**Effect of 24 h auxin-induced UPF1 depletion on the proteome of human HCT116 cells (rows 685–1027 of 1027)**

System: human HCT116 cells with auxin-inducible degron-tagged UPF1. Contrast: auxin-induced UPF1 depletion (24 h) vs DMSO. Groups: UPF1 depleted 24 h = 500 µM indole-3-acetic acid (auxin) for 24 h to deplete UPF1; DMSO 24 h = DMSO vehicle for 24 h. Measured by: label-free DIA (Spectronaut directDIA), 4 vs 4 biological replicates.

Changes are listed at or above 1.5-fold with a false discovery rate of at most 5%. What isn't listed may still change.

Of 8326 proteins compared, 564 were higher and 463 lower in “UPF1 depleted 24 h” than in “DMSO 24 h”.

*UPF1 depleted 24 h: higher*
GCLM: 1.7-fold, 4/4 agree; DIP2A: 1.7-fold, 4/4 agree; IFI35: 1.7-fold, 4/4 agree; PHGDH: 1.7-fold, 4/4 agree; HSD17B7: 1.7-fold, 4/4 agree; TRIM7: 1.7-fold, 4/4 agree; RABEP2: 1.7-fold, 4/4 agree; SYTL3: 1.7-fold, 4/4 agree; SAYSD1: 1.7-fold, 4/4 agree; TEN1: 1.7-fold, 4/4 agree; NCDN: 1.7-fold, 4/4 agree; LRRC14: 1.7-fold, 4/4 agree; FASN: 1.7-fold, 4/4 agree; FOSL1: 1.7-fold, 4/4 agree; PRKRIP1: 1.7-fold, 4/4 agree; USP45: 1.7-fold, 3/3 agree; KHNYN: 1.7-fold, 4/4 agree; CA13: 1.7-fold, 4/4 agree; ICAM5: 1.7-fold, 4/4 agree; MICB: 1.7-fold, 4/4 agree; EIF5: 1.7-fold, 4/4 agree.
RUNDC1: 1.7-fold, 4/4 agree; SEL1L: 1.7-fold, 4/4 agree; DNAJB4: 1.7-fold, 4/4 agree; TMEM185B: 1.7-fold, 4/4 agree; BNIP1: 1.7-fold, 4/4 agree; PDCD4: 1.7-fold, 4/4 agree; PCNT: 1.7-fold, 4/4 agree; PSAT1: 1.7-fold, 4/4 agree; HSPA5: 1.7-fold, 4/4 agree; SPECC1L: 1.7-fold, 4/4 agree; PACC1: 1.7-fold, 4/4 agree; SMYD5: 1.7-fold, 4/4 agree; BBS1: 1.7-fold, 4/4 agree; XPOT: 1.7-fold, 4/4 agree; SELENOS: 1.7-fold, 4/4 agree; DOHH: 1.7-fold, 4/4 agree; GPAT3: 1.7-fold, 4/4 agree; PBXIP1: 1.7-fold, 4/4 agree; TMEM87B: 1.7-fold, 4/4 agree; KIFC3: 1.7-fold, 4/4 agree; UFM1: 1.7-fold, 4/4 agree.
UBR4: 1.7-fold, 4/4 agree; EIF4EBP1: 1.7-fold, 4/4 agree; FDFT1: 1.7-fold, 4/4 agree; C1orf109: 1.7-fold, 4/4 agree; PCK2: 1.7-fold, 4/4 agree; SDC4: 1.7-fold, 4/4 agree; HYOU1: 1.7-fold, 4/4 agree; DNAJC1: 1.7-fold, 4/4 agree; HSPA13: 1.7-fold, 4/4 agree; HMGN4: 1.7-fold, 4/4 agree; CARS1: 1.7-fold, 4/4 agree; LRRC20: 1.7-fold, 4/4 agree; NBDY: 1.7-fold, 4/4 agree; TMEM59: 1.6-fold, 4/4 agree; CLIC4: 1.6-fold, 4/4 agree; B4GALT4: 1.6-fold, 4/4 agree; ARFGEF3: 1.6-fold, 4/4 agree; CC2D1B: 1.6-fold, 4/4 agree; DUSP3: 1.6-fold, 4/4 agree; TOM1: 1.6-fold, 4/4 agree; CTSD: 1.6-fold, 4/4 agree.
ZZEF1: 1.6-fold, 4/4 agree; GET4: 1.6-fold, 4/4 agree; ZGPAT: 1.6-fold, 4/4 agree; PARP14: 1.6-fold, 4/4 agree; CLSTN1: 1.6-fold, 4/4 agree; REV3L: 1.6-fold, 4/4 agree; DMWD: 1.6-fold, 4/4 agree; AZI2: 1.6-fold, 4/4 agree; BORCS6: 1.6-fold, 4/4 agree; CYB5R1: 1.6-fold, 4/4 agree; SMOX: 1.6-fold, 4/4 agree; NT5C2: 1.6-fold, 4/4 agree; C19orf25: 1.6-fold, 4/4 agree; SLX4: 1.6-fold, 4/4 agree; DAGLB: 1.6-fold, 4/4 agree; CEP89: 1.6-fold, 4/4 agree; APOBEC3B: 1.6-fold, 4/4 agree; YARS1: 1.6-fold, 4/4 agree; IRGQ: 1.6-fold, 4/4 agree; NMI: 1.6-fold, 4/4 agree; ATG101: 1.6-fold, 4/4 agree.
SGTA: 1.6-fold, 4/4 agree; WIPI1: 1.6-fold, 4/4 agree; SRPRB: 1.6-fold, 4/4 agree; NEU1: 1.6-fold, 4/4 agree; KCTD10: 1.6-fold, 4/4 agree; WARS1: 1.6-fold, 4/4 agree; TTC17: 1.6-fold, 4/4 agree; ATAT1: 1.6-fold, 4/4 agree; ZUP1: 1.6-fold, 4/4 agree; SARS1: 1.6-fold, 4/4 agree; ZNF696: 1.6-fold, 4/4 agree; ULBP2: 1.6-fold, 4/4 agree; SH2B1: 1.6-fold, 4/4 agree; PSPH: 1.6-fold, 4/4 agree; MBNL2: 1.6-fold, 4/4 agree; SEC14L2: 1.6-fold, 4/4 agree; TRAPPC6A: 1.6-fold, 4/4 agree; CMTR1: 1.6-fold, 4/4 agree; FHIP2B: 1.6-fold, 4/4 agree; MARVELD1: 1.6-fold, 4/4 agree; ENSG00000291171: 1.6-fold, 4/4 agree.
HSPH1: 1.6-fold, 4/4 agree; PLEKHM1: 1.6-fold, 4/4 agree; NEK9: 1.6-fold, 4/4 agree; USP40: 1.6-fold, 4/4 agree; IBA57: 1.6-fold, 4/4 agree; TNFRSF10D: 1.6-fold, 4/4 agree; DKK1: 1.6-fold, 4/4 agree; BSDC1: 1.6-fold, 4/4 agree; FAM110C: 1.6-fold, 4/4 agree; CEP95: 1.6-fold, 4/4 agree; ORC6: 1.6-fold, 4/4 agree; SLC35F2: 1.6-fold, 4/4 agree; TAF1C: 1.6-fold, 4/4 agree; PIGO: 1.6-fold, 4/4 agree; FNTB: 1.6-fold, 4/4 agree; CCDC174: 1.6-fold, 4/4 agree; ORMDL1: 1.6-fold, 4/4 agree; TYMP: 1.6-fold, 4/4 agree; ATAD5: 1.6-fold, 4/4 agree; GGPS1: 1.6-fold, 4/4 agree; MMP24OS: 1.6-fold, 4/4 agree.
MAP1B: 1.6-fold, 4/4 agree; RETSAT: 1.6-fold, 4/4 agree; ME1: 1.6-fold, 4/4 agree; GFPT1: 1.6-fold, 4/4 agree; DPM3: 1.6-fold, 4/4 agree; SLC29A2: 1.6-fold, 4/4 agree; GXYLT1: 1.6-fold, 4/4 agree; KCNN4: 1.6-fold, 4/4 agree; FAM53C: 1.6-fold, 4/4 agree; BBS2: 1.6-fold, 4/4 agree; CASP10: 1.6-fold, 4/4 agree; DPH1: 1.6-fold, 4/4 agree; GIGYF1: 1.6-fold, 4/4 agree; ZCCHC4: 1.6-fold, 4/4 agree; GRB10: 1.6-fold, 4/4 agree; DNAJC3: 1.6-fold, 4/4 agree; LAT2: 1.6-fold, 4/4 agree; MFSD9: 1.6-fold, 4/4 agree; CD46: 1.6-fold, 4/4 agree; CLK3: 1.6-fold, 4/4 agree; IFFO2: 1.6-fold, 4/4 agree.
F11R: 1.6-fold, 4/4 agree; FRRS1: 1.6-fold, 4/4 agree; PNPLA2: 1.6-fold, 4/4 agree; NDUFAF7: 1.6-fold, 4/4 agree; OPTN: 1.6-fold, 4/4 agree; POFUT2: 1.6-fold, 4/4 agree; CLIP1: 1.6-fold, 4/4 agree; ULK1: 1.6-fold, 4/4 agree; VASP: 1.6-fold, 4/4 agree; CHMP5: 1.6-fold, 4/4 agree; OSBP: 1.6-fold, 4/4 agree; ELOVL5: 1.5-fold, 4/4 agree; CTH: 1.5-fold, 4/4 agree; UBFD1: 1.5-fold, 4/4 agree; RXRB: 1.5-fold, 4/4 agree; CLCN7: 1.5-fold, 4/4 agree; TMPPE: 1.5-fold, 4/4 agree; CSGALNACT2: 1.5-fold, 4/4 agree; RIC8B: 1.5-fold, 4/4 agree; SEMA3C: 1.5-fold, 4/4 agree; ZFAND3: 1.5-fold, 4/4 agree.
SMG7: 1.5-fold, 4/4 agree; BIN3: 1.5-fold, 4/4 agree; TMUB2: 1.5-fold, 4/4 agree; MBD4: 1.5-fold, 4/4 agree; C18orf32: 1.5-fold, 4/4 agree; TRAF2: 1.5-fold, 4/4 agree; GPATCH2: 1.5-fold, 4/4 agree; GMPPB: 1.5-fold, 4/4 agree; CWC25: 1.5-fold, 4/4 agree; C15orf38-AP3S2: 1.5-fold, 4/4 agree; GPATCH2L: 1.5-fold, 4/4 agree; ERG28: 1.5-fold, 4/4 agree; TRNP1: 1.5-fold, 4/4 agree; MT2A: 1.5-fold, 4/4 agree; PGM3: 1.5-fold, 4/4 agree; NR2C2AP: 1.5-fold, 4/4 agree; PISD: 1.5-fold, 4/4 agree; PGS1: 1.5-fold, 4/4 agree; TRIM11: 1.5-fold, 4/4 agree; PSMB9: 1.5-fold, 4/4 agree; IQGAP3: 1.5-fold, 4/4 agree.
CCSER2: 1.5-fold, 4/4 agree; OTUD3: 1.5-fold, 4/4 agree; APOE: 1.5-fold, 4/4 agree; MT-CYB: 1.5-fold, 4/4 agree; PEDS1: 1.5-fold, 4/4 agree; CCND3: 1.5-fold, 4/4 agree; MINDY4: 1.5-fold, 4/4 agree; ARFGAP2: 1.5-fold, 4/4 agree; C1orf159: 1.5-fold, 4/4 agree; AAGAB: 1.5-fold, 4/4 agree; S100A11: 1.5-fold, 4/4 agree; TES: 1.5-fold, 4/4 agree; TRMT44: 1.5-fold, 4/4 agree; TBC1D20: 1.5-fold, 4/4 agree; DNAJB6: 1.5-fold, 4/4 agree; TRIM56: 1.5-fold, 4/4 agree; SHC1: 1.5-fold, 4/4 agree; ASF1A: 1.5-fold, 4/4 agree; ARHGEF18: 1.5-fold, 4/4 agree; C16orf91: 1.5-fold, 4/4 agree; RASSF7: 1.5-fold, 4/4 agree.
BRD9: 1.5-fold, 4/4 agree; MTFP1: 1.5-fold, 4/4 agree; ETS1: 1.5-fold, 4/4 agree; PRDM15: 1.5-fold, 4/4 agree; TXNRD1: 1.5-fold, 4/4 agree; PCTP: 1.5-fold, 4/4 agree; SBDS: 1.5-fold, 4/4 agree; PTTG1IP: 1.5-fold, 4/4 agree; AP1AR: 1.5-fold, 4/4 agree; CCND1: 1.5-fold, 4/4 agree; SUCO: 1.5-fold, 4/4 agree; MON1B: 1.5-fold, 4/4 agree.

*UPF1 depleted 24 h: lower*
ZNF217: 1.6-fold, 4/4 agree; TIAM1: 1.6-fold, 4/4 agree; ZNF780A: 1.6-fold, 4/4 agree; CXADR: 1.6-fold, 4/4 agree; TCF7L2: 1.6-fold, 4/4 agree; CEP20: 1.6-fold, 4/4 agree; AGPAT1: 1.6-fold, 4/4 agree; TOP2A: 1.6-fold, 4/4 agree; MLF2: 1.6-fold, 4/4 agree; SPC25: 1.6-fold, 4/4 agree; SPPL3: 1.6-fold, 3/3 agree; CD81: 1.6-fold, 4/4 agree; CHCHD5: 1.6-fold, 4/4 agree; FAM124B: 1.6-fold, 4/4 agree; BCL7A: 1.6-fold, 4/4 agree; CENPH: 1.6-fold, 4/4 agree; TMX3: 1.6-fold, 4/4 agree; DDX5: 1.6-fold, 4/4 agree.
XPA: 1.6-fold, 4/4 agree; FAM3A: 1.6-fold, 4/4 agree; SKA3: 1.6-fold, 4/4 agree; GPC1: 1.6-fold, 4/4 agree; PRRX2: 1.6-fold, 4/4 agree; PTK7: 1.6-fold, 4/4 agree; TNFRSF18: 1.6-fold, 4/4 agree; TSPAN6: 1.6-fold, 4/4 agree; AHR: 1.6-fold, 4/4 agree; KPNA2P1: 1.6-fold, 4/4 agree; RNF115: 1.6-fold, 4/4 agree; ITPRID2: 1.6-fold, 4/4 agree; ZWINT: 1.6-fold, 4/4 agree; MASTL: 1.6-fold, 4/4 agree; DDB2: 1.6-fold, 4/4 agree; FANCI: 1.6-fold, 4/4 agree; MIS18BP1: 1.6-fold, 4/4 agree; TTC12: 1.6-fold, 4/4 agree.
P3H4: 1.5-fold, 4/4 agree; SLC39A4: 1.5-fold, 4/4 agree; EEF2K: 1.5-fold, 4/4 agree; NSD1: 1.5-fold, 4/4 agree; FBRSL1: 1.5-fold, 4/4 agree; APP: 1.5-fold, 4/4 agree; COQ2: 1.5-fold, 4/4 agree; STK35: 1.5-fold, 4/4 agree; KLHL42: 1.5-fold, 4/4 agree; POC1A: 1.5-fold, 4/4 agree; ZNF644: 1.5-fold, 4/4 agree; ARRB2: 1.5-fold, 4/4 agree; DGCR8: 1.5-fold, 4/4 agree; DHFR: 1.5-fold, 4/4 agree; H2BC5: 1.5-fold, 4/4 agree; TAF6: 1.5-fold, 4/4 agree; ATP2C2: 1.5-fold, 4/4 agree; AHDC1: 1.5-fold, 4/4 agree.
PROSER3: 1.5-fold, 4/4 agree; TAF9B: 1.5-fold, 4/4 agree; PHF20: 1.5-fold, 4/4 agree; STMN3: 1.5-fold, 4/4 agree; POMGNT2: 1.5-fold, 4/4 agree; ODC1: 1.5-fold, 4/4 agree; LCOR: 1.5-fold, 4/4 agree; AADAT: 1.5-fold, 4/4 agree; SUZ12: 1.5-fold, 4/4 agree; GNG10: 1.5-fold, 4/4 agree; NTSR1: 1.5-fold, 4/4 agree; PPP2R1B: 1.5-fold, 4/4 agree; TET2: 1.5-fold, 4/4 agree; DLG3: 1.5-fold, 4/4 agree; KAZN: 1.5-fold, 4/4 agree; KMT2A: 1.5-fold, 4/4 agree; MAGED1: 1.5-fold, 4/4 agree; POLR1H: 1.5-fold, 4/4 agree.
RTL8A: 1.5-fold, 4/4 agree; HMCES: 1.5-fold, 4/4 agree; STK4: 1.5-fold, 4/4 agree; RBL2: 1.5-fold, 4/4 agree; BCL7C: 1.5-fold, 4/4 agree; YES1: 1.5-fold, 4/4 agree; FAM204A: 1.5-fold, 4/4 agree; RAB3A: 1.5-fold, 4/4 agree; RBM34: 1.5-fold, 4/4 agree; LRIG3: 1.5-fold, 4/4 agree; FASTKD1: 1.5-fold, 4/4 agree; ZFP64: 1.5-fold, 4/4 agree; RRN3: 1.5-fold, 4/4 agree; PARVB: 1.5-fold, 4/4 agree; SMYD2: 1.5-fold, 4/4 agree; FAM234A: 1.5-fold, 4/4 agree; MTERF1: 1.5-fold, 4/4 agree; TIMELESS: 1.5-fold, 4/4 agree.
F3: 1.5-fold, 4/4 agree; DIPK2A: 1.5-fold, 4/4 agree; GNAI1: 1.5-fold, 4/4 agree; SLC39A6: 1.5-fold, 4/4 agree; SLC20A1: 1.5-fold, 4/4 agree; ARLN: 1.5-fold, 4/4 agree; TFDP1: 1.5-fold, 4/4 agree; MMP15: 1.5-fold, 4/4 agree; ARMC9: 1.5-fold, 4/4 agree; ASB9: 1.5-fold, 4/4 agree; ZDHHC20: 1.5-fold, 4/4 agree; RAB23: 1.5-fold, 4/4 agree; ATP5IF1: 1.5-fold, 4/4 agree; RTEL1: 1.5-fold, 4/4 agree; SKI: 1.5-fold, 4/4 agree; HLTF: 1.5-fold, 4/4 agree; CST6: 1.5-fold, 4/4 agree; MIER2: 1.5-fold, 4/4 agree.
GLT8D1: 1.5-fold, 4/4 agree; ARRDC1: 1.5-fold, 4/4 agree; ADAM10: 1.5-fold, 4/4 agree; FOXP4: 1.5-fold, 4/4 agree; DENND5B: 1.5-fold, 4/4 agree; GPCPD1: 1.5-fold, 4/4 agree; KCTD3: 1.5-fold, 4/4 agree; BRD1: 1.5-fold, 4/4 agree; ZBTB33: 1.5-fold, 4/4 agree; CYP2U1: 1.5-fold, 4/4 agree; CENPI: 1.5-fold, 4/4 agree; MMS22L: 1.5-fold, 4/4 agree; TTC39B: 1.5-fold, 4/4 agree.